Danio rerio Cytochrome c1, heme protein, mitochondrial (cyc1)

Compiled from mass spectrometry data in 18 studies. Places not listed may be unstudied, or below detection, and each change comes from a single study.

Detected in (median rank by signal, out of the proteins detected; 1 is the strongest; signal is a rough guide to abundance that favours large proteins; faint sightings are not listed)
• ventricle	#110 of 5000 (1 study)
• atrium	#160 of 5300 (1 study)
• heart atrium	#100 of 830 (1 study)
• heart	#150 of 1200 (1 study)
• larval trunk	#550 of 5700 (1 study)
• heart ventricle	#170 of 440 (1 study)
• sperm	#570 of 4700 (1 study)
• eye	#450 of 2700 (1 study)
• liver	#550 of 3000 (2 studies, 480 to 610)
• tectum and habenula	#280 of 720 (1 study)
• PAC2 cells	#880 of 6400 (1 study)
• telencephalon	#300 of 700 (1 study)
• medulla oblongata	#300 of 580 (1 study)
• embryo	#670 of 2700 (2 studies, 640 to 710)
• endothelial cells	#820 of 2000 (1 study)
• larva	#760 of 1300 (1 study)
• gastrointestinal tract	#860 of 1700 (1 study)
• testis	#740 of 1100 (1 study)

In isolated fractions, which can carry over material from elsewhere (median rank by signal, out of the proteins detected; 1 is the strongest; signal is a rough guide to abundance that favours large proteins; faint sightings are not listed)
• skeletal muscle, mitochondria	#100 of 1100 (1 study)
• brain, myelin	#100 of 480 (1 study)
• retina photoreceptors, outer segments	#190 of 1000 (1 study)

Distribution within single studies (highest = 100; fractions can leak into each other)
• fractions of heart ventricle: whole 100, half-decellularized extracellular matrix 66